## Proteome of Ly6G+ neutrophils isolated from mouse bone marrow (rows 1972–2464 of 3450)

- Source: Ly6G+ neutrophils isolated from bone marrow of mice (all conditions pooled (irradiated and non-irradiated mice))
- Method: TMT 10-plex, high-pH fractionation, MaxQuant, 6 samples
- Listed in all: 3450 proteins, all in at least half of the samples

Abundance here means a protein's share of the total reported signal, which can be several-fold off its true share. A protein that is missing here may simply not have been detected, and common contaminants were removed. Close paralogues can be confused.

1972. Paox	30 ppm
1973. Fcgr3	30 ppm
1974. Rbm7	29 ppm
1975. Mocos	29 ppm
1976. Ddi2	29 ppm
1977. Mboat7	29 ppm
1978. Ppm1f	29 ppm
1979. Plekhf2	29 ppm
1980. Slco4c1	29 ppm
1981. Adsl	29 ppm
1982. Adrm1	29 ppm
1983. Nrbp1	29 ppm
1984. Cd37	29 ppm
1985. Lmtk2	29 ppm
1986. Arrb1	29 ppm
1987. Gpcpd1	29 ppm
1988. Commd8	29 ppm
1989. Ppp1r21	29 ppm
1990. Col1a1	29 ppm
1991. Clasp1	29 ppm
1992. Pmpcb	29 ppm
1993. Cpsf7	29 ppm
1994. Anp32e	29 ppm
1995. Trir	29 ppm
1996. Tbcd	29 ppm
1997. Twf1	28 ppm
1998. Irak4	28 ppm
1999. Rnf113a2	28 ppm
2000. Abcd1	28 ppm
2001. Gna13	28 ppm
2002. Kif4	28 ppm
2003. Nup214	28 ppm
2004. Trip13	28 ppm
2005. Gmppa	28 ppm
2006. Slc66a3	28 ppm
2007. Rraga/Rragb	28 ppm
2008. Rnf20	28 ppm
2009. Cdc73	28 ppm
2010. Agpat2	28 ppm
2011. Akt2	28 ppm
2012. Stxbp3	28 ppm
2013. Cfp	28 ppm
2014. Ripk1	28 ppm
2015. Lamtor2	28 ppm
2016. Hsph1	28 ppm
2017. Pepd	28 ppm
2018. Rnf114	28 ppm
2019. Wdr26	27 ppm
2020. Arf4	27 ppm
2021. Wdr33	27 ppm
2022. Ap2s1	27 ppm
2023. Get3	27 ppm
2024. Cars1	27 ppm
2025. Nedd9	27 ppm
2026. Baz1a	27 ppm
2027. Mroh1	27 ppm
2028. Phkg2	27 ppm
2029. Zfand2b	27 ppm
2030. Jpt1	27 ppm
2031. Irak3	27 ppm
2032. Xab2	27 ppm
2033. Acad9	27 ppm
2034. Amdhd2	27 ppm
2035. Fmnl2	27 ppm
2036. Vps16	27 ppm
2037. Mob2	27 ppm
2038. Lyar	26 ppm
2039. Osbpl2	26 ppm
2040. Ccdc25	26 ppm
2041. Tut7	26 ppm
2042. Thop1	26 ppm
2043. Bag1	26 ppm
2044. Trim25	26 ppm
2045. Tbc1d9b	26 ppm
2046. Adam10	26 ppm
2047. Srpra	26 ppm
2048. Cstb	26 ppm
2049. Znf22	26 ppm
2050. Shcbp1	26 ppm
2051. LOC207685	26 ppm
2052. Necap2	26 ppm
2053. Tmem167a	26 ppm
2054. Itgb1	26 ppm
2055. Gaa	26 ppm
2056. Pla2g15	26 ppm
2057. Phka2	26 ppm
2058. Ndufs6	26 ppm
2059. 1600014C10Rik	26 ppm
2060. Sec62	26 ppm
2061. Rbm15	26 ppm
2062. Arl6ip5	25 ppm
2063. Rap1a	25 ppm
2064. Rab43	25 ppm
2065. Rtn4	25 ppm
2066. Dnajc7	25 ppm
2067. D8Ertd738e	25 ppm
2068. Mtch2	25 ppm
2069. Arl8a	25 ppm
2070. Cul1	25 ppm
2071. Scly	25 ppm
2072. Rpl22	25 ppm
2073. Abhd5	25 ppm
2074. Flnc	25 ppm
2075. Ccdc186	25 ppm
2076. Col1a2	25 ppm
2077. Clec4a	25 ppm
2078. Acot2	25 ppm
2079. Tbc1d13	25 ppm
2080. Cul4a	25 ppm
2081. Prps2	25 ppm
2082. Acta1	25 ppm
2083. Ate1	25 ppm
2084. Cdkn1b	25 ppm
2085. Itgav	25 ppm
2086. Selenof	25 ppm
2087. Nt5dc1	25 ppm
2088. Cope	25 ppm
2089. Fxr1	25 ppm
2090. Zc3h4	25 ppm
2091. Nup160	25 ppm
2092. Sympk	25 ppm
2093. Isoc2a	24 ppm
2094. Idh3g	24 ppm
2095. Npl	24 ppm
2096. Cdkn2d	24 ppm
2097. Rheb	24 ppm
2098. Sec24b	24 ppm
2099. Gmppb	24 ppm
2100. Pspc1	24 ppm
2101. Dpp9	24 ppm
2102. Nln	24 ppm
2103. Babam1	24 ppm
2104. Trappc11	24 ppm
2105. Mat2b	24 ppm
2106. Stx4	24 ppm
2107. Dhx29	24 ppm
2108. Gnaq	24 ppm
2109. Dnajb1	24 ppm
2110. Sike1	24 ppm
2111. Golph3	24 ppm
2112. Edc4	24 ppm
2113. Ppig	24 ppm
2114. Tbc1d8	24 ppm
2115. Map7d1	24 ppm
2116. Snap29	24 ppm
2117. Atp2a1	24 ppm
2118. Ubash3a	23 ppm
2119. Ap1s2	23 ppm
2120. Ilf2	23 ppm
2121. Lnpk	23 ppm
2122. Thoc5	23 ppm
2123. Pafah2	23 ppm
2124. Trnt1	23 ppm
2125. Ldlrap1	23 ppm
2126. Chtop	23 ppm
2127. Clec5a	23 ppm
2128. Raver1	23 ppm
2129. Rps6ka5	23 ppm
2130. Nup188	23 ppm
2131. Ndufa7	23 ppm
2132. Agfg1	23 ppm
2133. Sra1	23 ppm
2134. Wapl	23 ppm
2135. Ufl1	23 ppm
2136. Myh3	23 ppm
2137. Ube2q1	23 ppm
2138. Gosr1	23 ppm
2139. Rbm12	23 ppm
2140. Tra2a	23 ppm
2141. Crlf3	23 ppm
2142. Nudt4	23 ppm
2143. Trip12	23 ppm
2144. Pabpc4	23 ppm
2145. Pfdn5	23 ppm
2146. Ppih	22 ppm
2147. Cisd1	22 ppm
2148. Rbms1	22 ppm
2149. Bcap29	22 ppm
2150. Alad	22 ppm
2151. Fbxo22	22 ppm
2152. Dlgap4	22 ppm
2153. Sf3b5	22 ppm
2154. Pym1	22 ppm
2155. Nelfb	22 ppm
2156. Dmap1	22 ppm
2157. Lsm14a	22 ppm
2158. Mbd2	22 ppm
2159. Metap1	22 ppm
2160. Inhba	22 ppm
2161. Cul5	22 ppm
2162. Eif6	22 ppm
2163. Acox3	22 ppm
2164. Aip	22 ppm
2165. Nlrx1	22 ppm
2166. Zcchc8	22 ppm
2167. Fxr2	22 ppm
2168. Plp2	22 ppm
2169. Cnpy3	22 ppm
2170. Tmed3	22 ppm
2171. Lsm6	22 ppm
2172. Synj2bp	22 ppm
2173. Rtn1	22 ppm
2174. Cenpc	22 ppm
2175. Ppa2	22 ppm
2176. Tkfc	22 ppm
2177. Derpc	22 ppm
2178. Wls	22 ppm
2179. Srp9	22 ppm
2180. Parp1	22 ppm
2181. Cmtm7	22 ppm
2182. Tbce	22 ppm
2183. Cdk1	22 ppm
2184. Dcun1d1	22 ppm
2185. Mocs1	22 ppm
2186. Ergic3	22 ppm
2187. Triobp	22 ppm
2188. Lactb2	22 ppm
2189. Rcc1	22 ppm
2190. Dis3	22 ppm
2191. Kdsr	22 ppm
2192. Dad1	22 ppm
2193. Cept1	21 ppm
2194. Foxk1	21 ppm
2195. Farsa	21 ppm
2196. Ncbp2	21 ppm
2197. Orai2	21 ppm
2198. Cops6	21 ppm
2199. Itpa	21 ppm
2200. Acsl5	21 ppm
2201. Arpc5l	21 ppm
2202. Sec11c	21 ppm
2203. Stam2	21 ppm
2204. Zfr	21 ppm
2205. Jak1	21 ppm
2206. Galk1	21 ppm
2207. Sec11a	21 ppm
2208. Cdyl	21 ppm
2209. Hibadh	21 ppm
2210. Cetn2/Cetn1	21 ppm
2211. Ube3a	21 ppm
2212. Rpl36	21 ppm
2213. Taf15	21 ppm
2214. Gas7	21 ppm
2215. Pcif1	21 ppm
2216. Ppil4	21 ppm
2217. Ric8a	21 ppm
2218. Ccdc22	21 ppm
2219. Micu1	21 ppm
2220. Arhgap17	21 ppm
2221. Rcor1	20 ppm
2222. Isy1	20 ppm
2223. Nipsnap3b	20 ppm
2224. Suz12	20 ppm
2225. Timp2	20 ppm
2226. Vcpip1	20 ppm
2227. Rrm2	20 ppm
2228. Chchd3	20 ppm
2229. Pdk3	20 ppm
2230. Ppp1cc	20 ppm
2231. Cops8	20 ppm
2232. Sephs1	20 ppm
2233. Ctbs	20 ppm
2234. Pggt1b	20 ppm
2235. Aup1	20 ppm
2236. Exoc6	20 ppm
2237. Rbm26	20 ppm
2238. Wdr18	20 ppm
2239. Lsm4	20 ppm
2240. Txndc5	20 ppm
2241. Sbno1	20 ppm
2242. Smap	20 ppm
2243. Pon2	20 ppm
2244. Adgrg3	20 ppm
2245. Pak1	20 ppm
2246. Parva	20 ppm
2247. Commd3	20 ppm
2248. H2-K1	20 ppm
2249. Pttg1ip	20 ppm
2250. Gp1bb	19 ppm
2251. Srrm1	19 ppm
2252. Bag6	19 ppm
2253. Herc4	19 ppm
2254. Prmt5	19 ppm
2255. Cstf2	19 ppm
2256. Gabpb1	19 ppm
2257. Msh6	19 ppm
2258. Tspan14	19 ppm
2259. Il1rn	19 ppm
2260. Phospho1	19 ppm
2261. Psme3ip1	19 ppm
2262. Nubp2	19 ppm
2263. Atp5mg	19 ppm
2264. Vps26c	19 ppm
2265. Tmtc3	19 ppm
2266. Cdc40	19 ppm
2267. Hibch	19 ppm
2268. Slc25a20	19 ppm
2269. Gps1	19 ppm
2270. Colec12	19 ppm
2271. Papss1	19 ppm
2272. Pld4	19 ppm
2273. Ppp1r12c	19 ppm
2274. Sec23a	19 ppm
2275. Ndufa12	19 ppm
2276. Osbpl11	19 ppm
2277. Ncoa5	19 ppm
2278. Ccdc6	19 ppm
2279. Alyref	19 ppm
2280. Drg1	19 ppm
2281. Fech	19 ppm
2282. Ubxn7	19 ppm
2283. Eif1/Eif1b	19 ppm
2284. Dlat	19 ppm
2285. Pcbd2/Pcbd1	19 ppm
2286. Acadsb	19 ppm
2287. Tbc1d2b	19 ppm
2288. Arfgap1	19 ppm
2289. Tnpo3	18 ppm
2290. Fli1	18 ppm
2291. Pip4k2c	18 ppm
2292. Bphl	18 ppm
2293. Tmem33	18 ppm
2294. Pigs	18 ppm
2295. Lpcat3	18 ppm
2296. Snrpe	18 ppm
2297. Slc28a2	18 ppm
2298. Rfc5	18 ppm
2299. Vps11	18 ppm
2300. Eif4g3	18 ppm
2301. Aqr	18 ppm
2302. Pnpla7	18 ppm
2303. Plau	18 ppm
2304. Vti1b	18 ppm
2305. Shank3	18 ppm
2306. Sypl1	18 ppm
2307. Pecr	18 ppm
2308. Sgta	18 ppm
2309. Gins4	18 ppm
2310. Prpf38a	18 ppm
2311. Ik	18 ppm
2312. Ccz1	18 ppm
2313. Nemp1	18 ppm
2314. Camk2g	18 ppm
2315. Dera	18 ppm
2316. Nedd4l	18 ppm
2317. Ppp2r1b	18 ppm
2318. Raf1	18 ppm
2319. Atp1a3	18 ppm
2320. Atrx	18 ppm
2321. Eed	18 ppm
2322. Fxyd5	18 ppm
2323. Washc4	18 ppm
2324. Srp54	18 ppm
2325. Preb	18 ppm
2326. Rasal3	18 ppm
2327. Uqcrfs1	18 ppm
2328. Vipas39	18 ppm
2329. Ptpn2	18 ppm
2330. Polr2d	18 ppm
2331. Ndufa6	17 ppm
2332. Pon3	17 ppm
2333. Cdk2ap1/Cdk2ap2	17 ppm
2334. Tnfaip2	17 ppm
2335. Ncor1	17 ppm
2336. Cep135	17 ppm
2337. Nup62	17 ppm
2338. Timm8b	17 ppm
2339. Sptlc2	17 ppm
2340. Arhgef7	17 ppm
2341. Nxf1	17 ppm
2342. Eea1	17 ppm
2343. Kpna1	17 ppm
2344. Zbtb8os	17 ppm
2345. Thumpd3	17 ppm
2346. Cyth4	17 ppm
2347. Timm8a1	17 ppm
2348. Polr2i	17 ppm
2349. Golgb1	17 ppm
2350. Abcf2	17 ppm
2351. Q91V76, Ester hydrolase C11orf54 homolog	17 ppm
2352. Gba1	17 ppm
2353. Gbp7	17 ppm
2354. Nfyc	17 ppm
2355. Nusap1	17 ppm
2356. Ranbp9	17 ppm
2357. Eif4e3	17 ppm
2358. Hsd17b4	17 ppm
2359. Bid	17 ppm
2360. Tmt1a	17 ppm
2361. Ubxn6	17 ppm
2362. Cd82	17 ppm
2363. Atp2b1	17 ppm
2364. Atp11c	17 ppm
2365. Dcaf7	17 ppm
2366. Sod2	17 ppm
2367. Ptpn18	17 ppm
2368. Pccb	17 ppm
2369. Sap130	17 ppm
2370. Marcks	17 ppm
2371. Dpysl2	17 ppm
2372. Cdipt	17 ppm
2373. Slc16a3	17 ppm
2374. Prodh	17 ppm
2375. Eps15l1	17 ppm
2376. Prkar2a	17 ppm
2377. Pdlim7	17 ppm
2378. Vamp7	17 ppm
2379. Naglu	16 ppm
2380. Cemip2	16 ppm
2381. Fkbp1a	16 ppm
2382. Csnk2a2	16 ppm
2383. Pef1	16 ppm
2384. Nhp2	16 ppm
2385. Atp5f1d	16 ppm
2386. Psmb5	16 ppm
2387. Kdm3b	16 ppm
2388. Ppp1r11	16 ppm
2389. Zranb2	16 ppm
2390. Arid2	16 ppm
2391. Pxylp1	16 ppm
2392. Sephs2	16 ppm
2393. Acot8	16 ppm
2394. Ubxn1	16 ppm
2395. Cers2	16 ppm
2396. Sp1	16 ppm
2397. Armc8	16 ppm
2398. Drap1	16 ppm
2399. Qrich1	16 ppm
2400. Spr	16 ppm
2401. Ints11	16 ppm
2402. C5ar1	16 ppm
2403. Cyfip1	16 ppm
2404. Ppp1r18	16 ppm
2405. Edc3	16 ppm
2406. Dync1i2	16 ppm
2407. Pycr3	16 ppm
2408. Snf8	16 ppm
2409. Uqcrq	16 ppm
2410. Hectd1	16 ppm
2411. Nisch	16 ppm
2412. Ncapg2	16 ppm
2413. Lsm12	16 ppm
2414. Nif3l1	16 ppm
2415. Ints12	16 ppm
2416. Acad11	16 ppm
2417. Kntc1	16 ppm
2418. Mia3	16 ppm
2419. Vps13c	16 ppm
2420. Mad1l1	16 ppm
2421. Pbk	16 ppm
2422. Dap	16 ppm
2423. Oga	16 ppm
2424. Uqcr10	16 ppm
2425. Wdsub1	16 ppm
2426. Aifm2	16 ppm
2427. Mark2	16 ppm
2428. Dr1	16 ppm
2429. Itgax	16 ppm
2430. Tbc1d23	16 ppm
2431. Pld1	16 ppm
2432. Ppp1r12b	16 ppm
2433. Arl6ip1	16 ppm
2434. Ralbp1	16 ppm
2435. Dgat1	15 ppm
2436. Sms	15 ppm
2437. Tma16	15 ppm
2438. Sp140	15 ppm
2439. Man2b2	15 ppm
2440. Nat2	15 ppm
2441. Ppme1	15 ppm
2442. Ggh	15 ppm
2443. Abcb10	15 ppm
2444. Zmynd8	15 ppm
2445. Armt1	15 ppm
2446. Bin3	15 ppm
2447. Rprd2	15 ppm
2448. Slc35b2	15 ppm
2449. Nudt5	15 ppm
2450. Rbm27	15 ppm
2451. Ugt1a7	15 ppm
2452. Map3k7	15 ppm
2453. Prkar2b	15 ppm
2454. Rnaseh2b	15 ppm
2455. Ak3	15 ppm
2456. Memo1	15 ppm
2457. Cttn	15 ppm
2458. Plscr3	15 ppm
2459. Ssu72	15 ppm
2460. Clic5	15 ppm
2461. Mepce	15 ppm
2462. Ikbkg	15 ppm
2463. Exoc2	15 ppm
2464. Ube2c	15 ppm